## LOC121108229 (Malic enzyme), Gallus gallus

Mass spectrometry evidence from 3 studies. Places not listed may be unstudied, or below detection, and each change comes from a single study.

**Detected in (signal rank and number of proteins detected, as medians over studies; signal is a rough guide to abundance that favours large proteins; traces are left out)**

• DT40 cells: no. 1400 of 4100 (1 study)
• embryonic fibroblasts: no. 1600 of 2300 (1 study)
• liver: no. 2600 of 5300 (1 study)